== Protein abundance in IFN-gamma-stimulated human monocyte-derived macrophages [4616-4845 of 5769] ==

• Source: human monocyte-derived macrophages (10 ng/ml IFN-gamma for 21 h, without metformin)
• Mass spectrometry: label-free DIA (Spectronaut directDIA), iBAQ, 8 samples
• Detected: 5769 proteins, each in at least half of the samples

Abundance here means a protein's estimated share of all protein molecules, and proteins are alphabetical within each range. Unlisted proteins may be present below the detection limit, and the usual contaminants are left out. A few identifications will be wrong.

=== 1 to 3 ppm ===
• ABCA1 [O95477]
• ABCC3 [O15438]
• ABTB2 [Q8N961]
• ACTR6 [Q9GZN1]
• AGPAT2 [O15120]
• AKAP9 [Q99996]
• ALG9 [Q9H6U8]
• ANAPC16 [Q96DE5]
• ARFGEF2 [Q9Y6D5]
• ARHGEF18 [Q6ZSZ5]
• ARL5B [Q96KC2]
• ARMC6 [Q6NXE6]
• ASH2L [Q9UBL3]
• ATAD3B [Q5T9A4]
• B3GALT6 [Q96L58]
• BACH1 [O14867]
• BIN3 [Q9NQY0]
• BIRC6 [Q9NR09]
• BRAP [Q7Z569]
• BTD [P43251]
• BYSL [Q13895]
• C1orf50 [Q9BV19]
• C2CD2L [O14523]
• C5orf22 [Q49AR2]
• CCL19 [Q99731]
• CCPG1 [Q9ULG6]
• CCR1 [P32246]
• CEMIP2 [Q9UHN6]
• CHD2 [O14647]
• CLEC3B [P05452]
• CNNM4 [Q6P4Q7]
• CNOT11 [Q9UKZ1]
• CNOT4 [O95628]
• COG3 [Q96JB2]
• COPZ2 [Q9P299]
• COQ6 [Q9Y2Z9]
• CSF2RB [P32927]
• CTDP1 [Q9Y5B0]
• DCAF11 [Q8TEB1]
• DDX54 [Q8TDD1]
• DENND1C [Q8IV53]
• DIPK2A [Q8NDZ4]
• DMAC2L [Q99766]
• DNAJB14 [Q8TBM8]
• DNAJC19 [Q96DA6]
• DNASE1 [P24855]
• DPP8 [Q6V1X1]
• DSE [Q9UL01]
• ECHDC3 [Q96DC8]
• EED [O75530]
• EGLN1 [Q9GZT9]
• EHHADH [Q08426]
• ELP2 [Q6IA86]
• ELP6 [Q0PNE2]
• EMILIN2 [Q9BXX0]
• ENGASE [Q8NFI3]
• EPDR1 [Q9UM22]
• EPG5 [Q9HCE0]
• ETNK1 [Q9HBU6]
• FAM8A1 [Q9UBU6]
• FBXL20 [Q96IG2]
• FCHSD2 [O94868]
• FDFT1 [P37268]
• FDX2 [Q6P4F2]
• FTSJ1 [Q9UET6]
• GABPA [Q06546]
• GNA12 [Q03113]
• GNL2 [Q13823]
• GORASP1 [Q9BQQ3]
• GPN1 [Q9HCN4]
• GPR108 [Q9NPR9]
• GTF2E1 [P29083]
• GTF3C3 [Q9Y5Q9]
• HECA [Q9UBI9]
• HGSNAT [Q68CP4]
• HSD17B7 [P56937]
• IGF2 [P01344]
• IL17RA [Q96F46]
• IMPA2 [O14732]
• INTS1 [Q8N201]
• INTS12 [Q96CB8]
• INTS3 [Q68E01]
• INTS9 [Q9NV88]
• ITGA1 [P56199]
• KANK1 [Q14678]
• KAT7 [O95251]
• KCNN4 [O15554]
• KCTD10 [Q9H3F6]
• LANCL2 [Q9NS86]
• LAS1L [Q9Y4W2]
• LDAH [Q9H6V9]
• LMBRD1 [Q9NUN5]
• LRRC41 [Q15345]
• MALT1 [Q9UDY8]
• MCM4 [P33991]
• MED15 [Q96RN5]
• MED17 [Q9NVC6]
• MED4 [Q9NPJ6]
• Mgu [P10746]
• MICU1 [Q9BPX6]
• MICU2 [Q8IYU8]
• MPRIP [Q6WCQ1]
• MRPL30 [Q8TCC3]
• MSMO1 [Q15800]
• MT1F [P04733]
• MTPAP [Q9NVV4]
• MTRES1 [Q9P0P8]
• MVB12B [Q9H7P6]
• NARS2 [Q96I59]
• NCK2 [O43639]
• NEDD1 [Q8NHV4]
• NELFCD [Q8IXH7]
• NEMF [O60524]
• NFATC1 [O95644]
• NLE1 [Q9NVX2]
• NOL9 [Q5SY16]
• NRIP3 [Q9NQ35]
• NUDCD3 [Q8IVD9]
• NUDT18 [Q6ZVK8]
• PAFAH2 [Q99487]
• PAK1IP1 [Q9NWT1]
• PDK1 [Q15118]
• PDRG1 [Q9NUG6]
• PHAF1 [Q9BSU1]
• PIP4K2B [P78356]
• PLD1 [Q13393]
• PLS3 [P13797]
• POGZ [Q7Z3K3]
• POLD1 [P28340]
• POLR1G [O15446]
• PPAT [Q06203]
• PPOX [P50336]
• PRMT3 [O60678]
• PRPF39 [Q86UA1]
• PRTN3 [P24158]
• PRXL2B [Q8TBF2]
• PTDSS2 [Q9BVG9]
• PTGFRN [Q9P2B2]
• PYCR3 [Q53H96]
• RBM15 [Q96T37]
• RBMS2 [Q15434]
• RBSN [Q9H1K0]
• RCE1 [Q9Y256]
• RCOR1 [Q9UKL0]
• RGL1 [Q9NZL6]
• RGP1 [Q92546]
• RHBDD2 [Q6NTF9]
• RHOF [Q9HBH0]
• RMDN2 [Q96LZ7]
• RNASEL [Q05823]
• RPF2 [Q9H7B2]
• RPRD2 [Q5VT52]
• RPTOR [Q8N122]
• RRM1 [P23921]
• RRP15 [Q9Y3B9]
• RTF2 [Q9BY42]
• RTP4 [Q96DX8]
• SCAF8 [Q9UPN6]
• SCRN3 [Q0VDG4]
• SDHC [Q99643]
• SENP3 [Q9H4L4]
• SERINC1 [Q9NRX5]
• SESN2 [P58004]
• SESTD1 [Q86VW0]
• SFXN4 [Q6P4A7]
• SGMS1 [Q86VZ5]
• SGPP1 [Q9BX95]
• SIAE [Q9HAT2]
• SIK3 [Q9Y2K2]
• SIN3A [Q96ST3]
• SLC12A6 [Q9UHW9]
• SLC25A46 [Q96AG3]
• SLC26A11 [Q86WA9]
• SLC29A3 [Q9BZD2]
• SLC38A9 [Q8NBW4]
• SLC39A7 [Q92504]
• SLU7 [O95391]
• SMG8 [Q8ND04]
• SMPD1 [P17405]
• SMPDL3A [Q92484]
• SPTAN1 [Q13813]
• SQLE [Q14534]
• STARD3 [Q14849]
• SUGP1 [Q8IWZ8]
• SUN1 [O94901]
• SURF6 [O75683]
• TACC3 [Q9Y6A5]
• TASOR [Q9UK61]
• TBC1D10A [Q9BXI6]
• TBCK [Q8TEA7]
• TCAF2 [A6NFQ2]
• TEC [P42680]
• TECPR1 [Q7Z6L1]
• TFB1M [Q8WVM0]
• THBD [P07204]
• THUMPD3 [Q9BV44]
• TLE4 [Q04727]
• TMA16 [Q96EY4]
• TMEM209 [Q96SK2]
• TMEM268 [Q5VZI3]
• TNKS1BP1 [Q9C0C2]
• TOM1L2 [Q6ZVM7]
• TPRG1L [Q5T0D9]
• TRIM3 [O75382]
• TRIM36 [Q9NQ86]
• TRIM5 [Q9C035]
• TRMT1 [Q9NXH9]
• TRPM4 [Q8TD43]
• TRRAP [Q9Y4A5]
• TTC39C [Q8N584]
• TTC4 [O95801]
• TUBAL3 [A6NHL2]
• TXNDC15 [Q96J42]
• TYK2 [P29597]
• UBAP2 [Q5T6F2]
• UBR5 [O95071]
• UCK1 [Q9HA47]
• UCKL1 [Q9NWZ5]
• URI1 [O94763]
• USF2 [Q15853]
• USP11 [P51784]
• USP12 [O75317]
• UTP18 [Q9Y5J1]
• WAPL [Q7Z5K2]
• ZBED1 [O96006]
• ZC3HAV1L [Q96H79]
• ZFTRAF1 [P0DTL6]
• ZNF330 [Q9Y3S2]
• ZNF385A [Q96PM9]
• ZNF638 [Q14966]